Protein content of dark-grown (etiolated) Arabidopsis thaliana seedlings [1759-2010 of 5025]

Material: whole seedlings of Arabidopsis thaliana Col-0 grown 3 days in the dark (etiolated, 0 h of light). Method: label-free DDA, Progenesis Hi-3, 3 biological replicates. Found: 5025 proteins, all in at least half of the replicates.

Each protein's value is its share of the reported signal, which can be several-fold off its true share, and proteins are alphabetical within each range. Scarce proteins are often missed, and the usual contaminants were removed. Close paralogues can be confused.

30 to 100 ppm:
Gene name	Protein
AARE	Acylamino-acid-releasing enzyme
ABCE2	ABC transporter E family member 2
ABCI6	ABC transporter I family member 6, chloroplastic
AGAL1	Alpha-galactosidase 1
AGD6	Probable ADP-ribosylation factor GTPase-activating protein AGD6
AHB1	Anaerobic nitrite reductase AHB1
AIR12	Auxin-induced in root cultures protein 12
ALDH2B7	Aldehyde dehydrogenase family 2 member B7, mitochondrial
ALEU	Thiol protease aleurain
ARASP	Membrane metalloprotease ARASP, chloroplastic
ASN2	Asparagine synthetase [glutamine-hydrolyzing] 2
AT1G04530.1	
At1g13690	(thale cress) hypothetical protein
AT1G15140.1	
At1g21660	AT1G21660 protein
At1g26850	Probable methyltransferase PMT2
At1g30470	SIT4 phosphatase-associated family protein
At1g30700	Berberine bridge enzyme-like 8
At1g44820	At1g44820
At1g52670	(thale cress) hypothetical protein
At1g52730	Serine-threonine kinase receptor-associated protein
At1g52740/At2g38810/H2AV/…	Probable histone H2A variant 3
At1g54220	Dihydrolipoyllysine-residue acetyltransferase component 3 of pyruvate dehydrogenase complex, mitochondrial
At1g63290	Ribulose-phosphate 3-epimerase
At1g64650	Molybdate-anion transporter
At1g73120	At1g73120
At1g75220	Sugar transporter ERD6-like 6
At1g77060	Carboxyvinyl-carboxyphosphonate phosphorylmutase, chloroplastic
At2g17340	Damage-control phosphatase At2g17340
At2g21250	NAD(P)-linked oxidoreductase superfamily protein
At2g21390	Coatomer subunit alpha-2
At2g22795	Uncharacterized protein
At2g24280	Alpha/beta-Hydrolases superfamily protein
At2g24420	AT2G24420 protein
At2g25950	PITH domain protein (DUF1000)
At2g28430	At2g28430/T1B3.5
At2g36145	Expressed protein
At2g44525	NADH dehydrogenase [ubiquinone] 1 alpha subcomplex assembly factor 3
At3g03320	ASCH domain-containing protein
At3g04830	ER membrane protein complex subunit 2
At3g05850	(thale cress) hypothetical protein
At3g07320	glucan endo-1,3-beta-D-glucosidase
At3g07470	DUF538 family protein
At3g07810	Putative RNA-binding protein
At3g08943	ARM repeat superfamily protein
At3g13060	YTH domain-containing family protein
At3g14220	GDSL esterase/lipase At3g14220
At3g20790	NAD(P)-binding Rossmann-fold superfamily protein
At3g23300	Probable methyltransferase PMT1
AT3G24160.1	
At3g58140	Phenylalanine--tRNA ligase, chloroplastic/mitochondrial
At3g62810	(thale cress) hypothetical protein
At4g01290	Uncharacterized protein At4g01290
At4g09150	T-complex protein 11
At4g09670	Uncharacterized oxidoreductase At4g09670
At4g12130	Putative transferase At4g12130, mitochondrial
At4g13200	Uncharacterized protein At4g13200, chloroplastic
At4g13360	3-hydroxyisobutyryl-CoA hydrolase-like protein 3, mitochondrial
At4g20830/SEC1A/At1g11770/…	Berberine bridge enzyme-like 19
At4g25900	glucose-6-phosphate 1-epimerase
At4g27640	AT4G27640 protein
AT4G29520.1	
At4g31490	Coatomer subunit beta-2
At5g04830	(thale cress) hypothetical protein
At5g10780	ER membrane protein complex subunit 4
At5g10920	Argininosuccinate lyase, chloroplastic
At5g12410	THUMP domain-containing protein
At5g13560	At5g13560
AT5G17070.1	
At5g20400	(thale cress) hypothetical protein
At5g23575	Uncharacterized protein At5g23575
At5g24690	Uncharacterized protein At5g24690
At5g26710	Glutamate--tRNA ligase, cytoplasmic
At5g36230	ARM repeat superfamily protein
AT5G38530.1	
At5g39590	(thale cress) hypothetical protein
At5g42100	Glucan endo-1,3-beta-glucosidase 10
At5g44320	Eukaryotic translation initiation factor 3 subunit D
AT5G54760.1	
At5g55530	(thale cress) hypothetical protein
At5g58090	Glucan endo-1,3-beta-glucosidase 6
ATI2	ATG8-interacting protein 2
atpF	ATP synthase subunit b, chloroplastic
ATXR2	Histone-lysine N-methyltransferase ATXR2
AXR1	NEDD8-activating enzyme E1 regulatory subunit AXR1
BCAT3	Branched-chain-amino-acid aminotransferase 3, chloroplastic
BGAL1	Beta-galactosidase 1
BGAL4/BGAL12/BGAL7	Beta-galactosidase 4
BGAL5	Beta-galactosidase 5
BGLU42	Beta-glucosidase 42
BLI	Protein BLISTER
CAT1	Catalase-1
CATHB2	Cathepsin B-like protease 2
CDC48D	Cell division control protein 48 homolog D
CDC48E	Cell division control protein 48 homolog E
CID6	Polyadenylate-binding protein-interacting protein 6
CIP1	COP1-interactive protein 1
CIP7	COP1-interacting protein 7
CJD1	Protein CHLOROPLAST J-LIKE DOMAIN 1, chloroplastic
CLPP3	ATP-dependent Clp protease proteolytic subunit 3, chloroplastic
CLPP4	ATP-dependent Clp protease proteolytic subunit 4, chloroplastic
CLPR3	ATP-dependent Clp protease proteolytic subunit-related protein 3, chloroplastic
CPRD49	GDSL esterase/lipase CPRD49
CSE	Caffeoylshikimate esterase
CuAOgamma2	Amine oxidase [copper-containing] gamma 2
CYCLASE2	Cyclase-like protein 2
CYP19-2	Peptidyl-prolyl cis-trans isomerase CYP19-2
CYP73A5/CYP76C1	Trans-cinnamate 4-monooxygenase
DELTA-OAT	Ornithine aminotransferase, mitochondrial
DJ1D	Protein DJ-1 homolog D
DRP1C/DRP1B	Phragmoplastin DRP1C
E1 ALPHA	Pyruvate dehydrogenase E1 component subunit alpha-1, mitochondrial
ECH2	Enoyl-CoA hydratase 2, peroxisomal
EIF4B1	Eukaryotic translation initiation factor 4B1
EIF6-2	Eukaryotic translation initiation factor 6-2
EM1	Em-like protein GEA1
EMB1027	Arginine--tRNA ligase, chloroplastic/mitochondrial
EMB2360	Glutathione reductase, chloroplastic
ENODL14	Early nodulin-like protein 14
ERF1-2	Eukaryotic peptide chain release factor subunit 1-2
EXLA1	Expansin-like A1
FBA5	Fructose-bisphosphate aldolase 5, cytosolic
FER2	Ferritin-2, chloroplastic
FKBP13	Peptidyl-prolyl cis-trans isomerase FKBP13, chloroplastic
FLK	Flowering locus K homology domain
FTSH11	ATP-dependent zinc metalloprotease FTSH 11, chloroplastic/mitochondrial
FTSZ1	Cell division protein FtsZ homolog 1, chloroplastic
FYPP3/FYPP1	Phytochrome-associated serine/threonine-protein phosphatase 3
GAMMACA3	Gamma carbonic anhydrase 3, mitochondrial
GC6	Golgin candidate 6
GGP1	Gamma-glutamyl peptidase 1
GGP3	Gamma-glutamyl peptidase 3
GLDH	L-galactono-1,4-lactone dehydrogenase, mitochondrial
GLU2	Ferredoxin-dependent glutamate synthase 2, chloroplastic
GNAT8	GCN5-related N-acetyltransferase 8
GRH1	GRR1-like protein 1
GSTL3	Glutathione S-transferase L3
GSTU16	Glutathione S-transferase U16
GSTU22	Glutathione S-transferase U22
GSTU8	Glutathione S-transferase U8
HCF136	Photosystem II stability/assembly factor HCF136, chloroplastic
HDT3	Histone deacetylase HDT3
HSK	Homoserine kinase
HSP70-16	Heat shock 70 kDa protein 16
HTH	Protein HOTHEAD
HXK2	Hexokinase-2
IF3-2	Translation initiation factor IF3-2, chloroplastic
IGMT5	Indole glucosinolate O-methyltransferase 5
IGPS	Indole-3-glycerol phosphate synthase, chloroplastic
IQD28	Protein IQ-DOMAIN 28
ISPH	4-hydroxy-3-methylbut-2-enyl diphosphate reductase, chloroplastic
KING1	SNF1-related protein kinase regulatory subunit gamma-1
LACS7	Long chain acyl-CoA synthetase 7, peroxisomal
LEA46	Late embryogenesis abundant protein 46
LGALDH	L-galactose dehydrogenase
LHCA1	Chlorophyll a-b binding protein 6, chloroplastic
LSM2	Sm-like protein LSM2
LTA3	Dihydrolipoyllysine-residue acetyltransferase component 1 of pyruvate dehydrogenase complex, mitochondrial
LYM2	LysM domain-containing GPI-anchored protein 2
MAGO	Protein mago nashi homolog
MAP1A	Methionine aminopeptidase 1A
MAP65-2	65-kDa microtubule-associated protein 2
MAP70.1/MAP70.4/MAP70.3	Microtubule-associated protein 70-1
MGL	Methionine gamma-lyase
MIRO1	Mitochondrial Rho GTPase 1
MNS2	Mannosyl-oligosaccharide 1,2-alpha-mannosidase MNS2
MPK6	Mitogen-activated protein kinase 6
ndhS	NAD(P)H-quinone oxidoreductase subunit S, chloroplastic
ndhU	NAD(P)H-quinone oxidoreductase subunit U, chloroplastic
NPF6.3	Protein NRT1/ PTR FAMILY 6.3
NSP4	Thiohydroximate-O-sulfate sulfur/sulfate-lyase (nitrile-forming) NSP4
NUA	Nuclear-pore anchor
OPR2	12-oxophytodienoate reductase 2
OPR3	12-oxophytodienoate reductase 3
OST1A	Dolichyl-diphosphooligosaccharide--protein glycosyltransferase subunit 1A
OTU1	OVARIAN TUMOR DOMAIN-containing deubiquitinating enzyme 1
PAP9	Probable plastid-lipid-associated protein 9, chloroplastic
PAT1	Protein PAT1 homolog
PATL3	Patellin-3
PDF1B	Peptide deformylase 1B, chloroplastic/mitochondrial
PER31	Peroxidase 31
PER56	Peroxidase 56
PFK5	ATP-dependent 6-phosphofructokinase 5, chloroplastic
PGIP1	Polygalacturonase inhibitor 1
PGRL1A	PGR5-like protein 1A, chloroplastic
PIP	Proline iminopeptidase
PLP1/PLP5	Patatin-like protein 1
PP2AA1	Serine/threonine-protein phosphatase 2A 65 kDa regulatory subunit A alpha isoform
PPA5	Soluble inorganic pyrophosphatase 5
PRF3	Profilin-3
PSAF	Photosystem I reaction center subunit III, chloroplastic
psbL	Photosystem II reaction center protein L
PTAC7	Protein PLASTID TRANSCRIPTIONALLY ACTIVE 7
PTI12	PTI1-like tyrosine-protein kinase 2
PURA1	Transcription factor Pur-alpha 1
PUX4	Plant UBX domain-containing protein 4
RABA1C	Ras-related protein RABA1c
RABA1G	Ras-related protein RABA1g
RABA2A	Ras-related protein RABA2a
RABC1	Ras-related protein RABC1
RAD52-2	DNA repair RAD52-like protein 2, chloroplastic
RAF1.1	Rubisco accumulation factor 1.1, chloroplastic
RANGAP2	RAN GTPase-activating protein 2
RCCR	Red chlorophyll catabolite reductase, chloroplastic
RFS5	Probable galactinol--sucrose galactosyltransferase 5
RH3	DEAD-box ATP-dependent RNA helicase 3, chloroplastic
RHM2	Trifunctional UDP-glucose 4,6-dehydratase/UDP-4-keto-6-deoxy-D-glucose 3,5-epimerase/UDP-4-keto-L-rhamnose-reductase RHM2
RICE1	Protein RISC-INTERACTING CLEARING 3'-5' EXORIBONUCLEASE 1
RNP1	Heterogeneous nuclear ribonucleoprotein 1
RNS2	Ribonuclease 2
RPL10	Large ribosomal subunit protein uL10c
RPL24A/RPL24B	Large ribosomal subunit protein eL24z
RPL8C	Large ribosomal subunit protein uL2x
RPS13	Small ribosomal subunit protein uS13c
RPS15AD	Small ribosomal subunit protein uS8x
SBP3	Selenium-binding protein 3
SCAMP3	Secretory carrier-associated membrane protein 3
SCPL29	Serine carboxypeptidase-like 29
SCPL48/SCPL47	Serine carboxypeptidase-like 48
SDH2-2	Succinate dehydrogenase [ubiquinone] iron-sulfur subunit 2, mitochondrial
SDP6	Glycerol-3-phosphate dehydrogenase SDP6, mitochondrial
SDRA	Short-chain dehydrogenase/reductase SDRA
SEC23F	Protein transport protein SEC23 F
SKD1	Protein SUPPRESSOR OF K(+) TRANSPORT GROWTH DEFECT 1
SKIP	SNW/SKI-interacting protein
SNX1	Sorting nexin 1
SOQ1	Protein SUPPRESSOR OF QUENCHING 1, chloroplastic
STR16	Thiosulfate sulfurtransferase 16, chloroplastic
STT3A	Dolichyl-diphosphooligosaccharide--protein glycosyltransferase subunit STT3A
STY8	Serine/threonine-protein kinase STY8
SUFE1	SufE-like protein 1, chloroplastic/mitochondrial
SUMO2	Small ubiquitin-related modifier 2
SWO1	Protein SWOLLEN 1
TENA_E	Bifunctional TENA-E protein
THIC	Phosphomethylpyrimidine synthase, chloroplastic
TL17	Thylakoid lumenal 17.4 kDa protein, chloroplastic
TNO1	Trans-Golgi network-localized SYP41-interacting protein 1
TOL9	TOM1-like protein 9
TOM20-3	Mitochondrial import receptor subunit TOM20-3
TPL/TPR1	Protein TOPLESS
TSB1	Tryptophan synthase beta chain 1, chloroplastic
U2AF65A	Splicing factor U2af large subunit A
UEV1A	Ubiquitin-conjugating enzyme E2 variant 1A
UGT80A2	Sterol 3-beta-glucosyltransferase UGT80A2
UGT85A2	UDP-glycosyltransferase 85A2
URH2	Probable uridine nucleosidase 2
VAMP713	Vesicle-associated membrane protein 713
VIP1/VIP2	Inositol hexakisphosphate and diphosphoinositol-pentakisphosphate kinase VIP1
VTE1	Tocopherol cyclase, chloroplastic
VTE4	Tocopherol O-methyltransferase, chloroplastic
WDL5	Protein WVD2-like 5
YMF19	ATP synthase protein YMF19